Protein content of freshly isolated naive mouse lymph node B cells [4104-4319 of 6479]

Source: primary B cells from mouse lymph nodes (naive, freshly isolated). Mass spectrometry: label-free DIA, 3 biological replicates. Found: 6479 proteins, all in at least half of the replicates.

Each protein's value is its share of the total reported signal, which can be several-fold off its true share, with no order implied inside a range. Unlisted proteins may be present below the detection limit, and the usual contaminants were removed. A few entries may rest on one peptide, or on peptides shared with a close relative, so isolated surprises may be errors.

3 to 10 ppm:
gene,protein
Aagab,Alpha- and gamma-adaptin-binding protein p34
Aar2,Protein AAR2 homolog
Abitram,Protein Abitram
Abt1,Activator of basal transcription 1
Acadsb,"Short/branched chain specific acyl-CoA dehydrogenase, mitochondrial"
Adam17,Disintegrin and metalloproteinase domain-containing protein 17
Agpat2,1-acyl-sn-glycerol-3-phosphate acyltransferase beta
Aldh3b1,Aldehyde dehydrogenase family 3 member B1
Alg1,Chitobiosyldiphosphodolichol beta-mannosyltransferase
Alg10b,"Dol-P-Glc:Glc(2)Man(9)GlcNAc(2)-PP-Dol alpha-1,2-glucosyltransferase"
Alg9,"Alpha-1,2-mannosyltransferase ALG9"
Ano10,Anoctamin-10
Ap3s2,AP-3 complex subunit sigma-2
Ap5z1,AP-5 complex subunit zeta-1
Arid3a,AT-rich interactive domain-containing protein 3A
Arl14ep,ARL14 effector protein
Asah1,Acid ceramidase
Banp,Protein BANP
Bckdha,"2-oxoisovalerate dehydrogenase subunit alpha, mitochondrial"
Bdh1,"D-beta-hydroxybutyrate dehydrogenase, mitochondrial"
Bicra,BRD4-interacting chromatin-remodeling complex-associated protein
Birc2,Baculoviral IAP repeat-containing protein 2
Bloc1s4,Biogenesis of lysosome-related organelles complex 1 subunit 4
Bmi1,Polycomb complex protein BMI-1
Brap,BRCA1-associated protein
Cacul1,CDK2-associated and cullin domain-containing protein 1
Carnmt1,Carnosine N-methyltransferase
Casc3,Protein CASC3
Cbll1,E3 ubiquitin-protein ligase Hakai
Cbx8,Chromobox protein homolog 8
Ccdc86,Coiled-coil domain-containing protein 86
Ccnl2,Cyclin-L2
Cd200,OX-2 membrane glycoprotein
Cdan1,Codanin-1
Cdc42se2,CDC42 small effector protein 2
Cenpv,Centromere protein V
Cers2,Ceramide synthase 2
Cetn3,Centrin-3
Chmp2b,Charged multivesicular body protein 2b
Chmp6,Charged multivesicular body protein 6
Cog8,Conserved oligomeric Golgi complex subunit 8
Commd4,COMM domain-containing protein 4
Cux1,Homeobox protein cut-like 1
Dap,Death-associated protein 1
Dapk3,Death-associated protein kinase 3
Dcaf11,DDB1- and CUL4-associated factor 11
Dcaf5,DDB1- and CUL4-associated factor 5
Dcun1d5,DCN1-like protein 5
Dennd1b,DENN domain-containing protein 1B
Dennd2d,DENN domain-containing protein 2D
Dennd4c,DENN domain-containing protein 4C
Dglucy,"D-glutamate cyclase, mitochondrial"
Dhodh,"Dihydroorotate dehydrogenase (quinone), mitochondrial"
Dlg1,Disks large homolog 1
Dnajb4,DnaJ homolog subfamily B member 4
Dut,Deoxyuridine 5'-triphosphate nucleotidohydrolase
Dync1li2,Cytoplasmic dynein 1 light intermediate chain 2
Dynlt1,Dynein light chain Tctex-type 1
Ears2,"Nondiscriminating glutamyl-tRNA synthetase EARS2, mitochondrial"
Eif2ak4,eIF-2-alpha kinase GCN2
Ergic1,Endoplasmic reticulum-Golgi intermediate compartment protein 1
Erlin1,Erlin-1
Esf1,ESF1 homolog
Fah,Fumarylacetoacetase
Fam133b,Protein FAM133B
Fbxl20,F-box/LRR-repeat protein 20
Fhip2a,FHF complex subunit HOOK interacting protein 2A
Fxr2,RNA-binding protein FXR2
G6pc3,Glucose-6-phosphatase 3
Gbp5,Guanylate-binding protein 5
Gga3,ADP-ribosylation factor-binding protein GGA3
Golga4,Golgin subfamily A member 4
Gpaa1,GPI-anchor transamidase component GPAA1
Gpsm1,G-protein-signaling modulator 1
Gstk1,Glutathione S-transferase kappa 1
Gtf2e2,General transcription factor IIE subunit 2
Gtf2h4,General transcription factor IIH subunit 4
Gtpbp3,"5-taurinomethyluridine-[tRNA] synthase subunit GTPB3, mitochondrial"
H1-6,Histone H1t
Hps5,BLOC-2 complex member HPS5
Ibtk,Inhibitor of Bruton tyrosine kinase
Icam1,Intercellular adhesion molecule 1
Igfbp2,Insulin-like growth factor-binding protein 2
Igkv9-120,Immunoglobulin kappa chain variable 9-120
Inpp5k,Inositol polyphosphate 5-phosphatase K
Irgq,Immunity-related GTPase family Q protein
Kansl3,KAT8 regulatory NSL complex subunit 3
Kng1,Kininogen-1
Kti12,Protein KTI12 homolog
Kxd1,KxDL motif-containing protein 1
Lactb2,Endoribonuclease LACTB2
Lamtor4,Ragulator complex protein LAMTOR4
Larp4,La-related protein 4
Llgl1,Lethal(2) giant larvae protein homolog 1
Lrpap1,Alpha-2-macroglobulin receptor-associated protein
Lsm12,Protein LSM12
Lyrm4,LYR motif-containing protein 4
Macrod1,ADP-ribose glycohydrolase MACROD1
Man2b1,Lysosomal alpha-mannosidase
Mapkapk3,MAP kinase-activated protein kinase 3
Mars2,"Methionine--tRNA ligase, mitochondrial"
Mbd4,Methyl-CpG-binding domain protein 4
Mcrip1,Mapk-regulated corepressor-interacting protein 1
Mcrs1,Microspherule protein 1
Med16,Mediator of RNA polymerase II transcription subunit 16
Mga,MAX gene-associated protein
Mlh1,DNA mismatch repair protein Mlh1
Mlst8,Target of rapamycin complex subunit LST8
Mnat1,CDK-activating kinase assembly factor MAT1
Mrpl28,Large ribosomal subunit protein bL28m
Mrpl55,Large ribosomal subunit protein mL55
Mrpl58,Large ribosomal subunit protein mL62
Mrps18b,Small ribosomal subunit protein mS40
Mrps2,Small ribosomal subunit protein uS2m
Mrps35,Small ribosomal subunit protein mS35
Mvd,Diphosphomevalonate decarboxylase
Myh11,Myosin-11
Myl4,Myosin light chain 4
Mzt2,Mitotic-spindle organizing protein 2
Nanp,N-acylneuraminate-9-phosphatase
Ncoa6,Nuclear receptor coactivator 6
Ndufaf4,NADH dehydrogenase [ubiquinone] 1 alpha subcomplex assembly factor 4
Nemp1,Nuclear envelope integral membrane protein 1
Nme7,Nucleoside diphosphate kinase homolog 7
Noc3l,Nucleolar complex protein 3 homolog
Nrde2,Nuclear exosome regulator NRDE2
Nsa2,Ribosome biogenesis protein NSA2 homolog
Ntmt1,N-terminal Xaa-Pro-Lys N-methyltransferase 1
Nudt18,8-oxo-dGDP phosphatase NUDT18
Numb,Protein numb homolog
Os9,Protein OS-9
P01723,Ig lambda-1 chain V region
P18528,Ig heavy chain V region 6.96
Pcyt1a,Choline-phosphate cytidylyltransferase A
Pdcd2,Programmed cell death protein 2
Pdzd8,PDZ domain-containing protein 8
Phax,Phosphorylated adapter RNA export protein
Phrf1,PHD and RING finger domain-containing protein 1
Pias4,E3 SUMO-protein ligase PIAS4
Pnpla7,Patatin-like phospholipase domain-containing protein 7
Pola1,DNA polymerase alpha catalytic subunit
Pola2,DNA polymerase alpha subunit B
Polr1g,DNA-directed RNA polymerase I subunit RPA34
Polr2d,DNA-directed RNA polymerase II subunit RPB4
Polr2f,"DNA-directed RNA polymerases I, II, and III subunit RPABC2"
Ppm1d,Protein phosphatase 1D
Ppp1r12c,Protein phosphatase 1 regulatory subunit 12C
Pptc7,Protein phosphatase PTC7 homolog
Praf2,PRA1 family protein 2
Prmt9,Protein arginine N-methyltransferase 9
Prr12,Proline-rich protein 12
Ptdss1,Phosphatidylserine synthase 1
Pten,"Phosphatidylinositol 3,4,5-trisphosphate 3-phosphatase and dual-specificity protein phosphatase PTEN"
Pus7l,Pseudouridylate synthase PUS7L
Rab19,Ras-related protein Rab-19
Rabl6,Rab-like protein 6
Rad17,Cell cycle checkpoint protein RAD17
Rasal1,RasGAP-activating-like protein 1
Rbm45,RNA-binding protein 45
Rfxap,Regulatory factor X-associated protein
Rmdn1,Regulator of microtubule dynamics protein 1
Rmdn3,Regulator of microtubule dynamics protein 3
Rpe,Ribulose-phosphate 3-epimerase
Rpp14,Ribonuclease P protein subunit p14
Rpusd2,Pseudouridylate synthase RPUSD2
Rrp36,Ribosomal RNA processing protein 36 homolog
Rxrb,Retinoic acid receptor RXR-beta
Sdcbp,Syntenin-1
Sde2,Splicing regulator SDE2
Sh3bp2,SH3 domain-binding protein 2
Sharpin,Sharpin
Sirt6,NAD-dependent protein deacylase sirtuin-6
Slamf1,Signaling lymphocytic activation molecule
Smap1,Stromal membrane-associated protein 1
Smg7,Nonsense-mediated mRNA decay factor SMG7
Smpd2,Sphingomyelin phosphodiesterase 2
Sord,Sorbitol dehydrogenase
Sphk2,Sphingosine kinase 2
Spout1,28S rRNA (uridine-N(3))-methyltransferase
Sra1,Steroid receptor RNA activator 1
Srpk3,SRSF protein kinase 3
Ssr3,Translocon-associated protein subunit gamma
Stx16,Syntaxin-16
Stx18,Syntaxin-18
Sun1,SUN domain-containing protein 1
Suox,"Sulfite oxidase, mitochondrial"
Surf2,Surfeit locus protein 2
Syne1,Nesprin-1
Syne2,Nesprin-2
Taf8,Transcription initiation factor TFIID subunit 8
Tcf20,Transcription factor 20
Telo2,Telomere length regulation protein TEL2 homolog
Tent4b,Terminal nucleotidyltransferase 4B
Tgfbr2,TGF-beta receptor type-2
Thyn1,Thymocyte nuclear protein 1
Tlk2,Serine/threonine-protein kinase tousled-like 2
Tmem160,Transmembrane protein 160
Tmem201,Transmembrane protein 201
Tomm22,Mitochondrial import receptor subunit TOM22 homolog
Tpk1,Thiamine pyrophosphokinase 1
Tsc1,Hamartin
Ttc39b,Tetratricopeptide repeat protein 39B
Ttc4,Tetratricopeptide repeat protein 4
Tubgcp6,Gamma-tubulin complex component 6
Ube2e3,Ubiquitin-conjugating enzyme E2 E3
Ube2g1,Ubiquitin-conjugating enzyme E2 G1
Ubr3,E3 ubiquitin-protein ligase UBR3
Uchl1,Ubiquitin carboxyl-terminal hydrolase isozyme L1
Ugdh,UDP-glucose 6-dehydrogenase
Uvssa,UV-stimulated scaffold protein A
Vkorc1l1,Vitamin K epoxide reductase complex subunit 1-like protein 1
Washc3,WASH complex subunit 3
Wdr89,WD repeat-containing protein 89
Ythdf1,YTH domain-containing family protein 1
Zmym4,Zinc finger MYM-type protein 4
Znf652,Zinc finger protein 652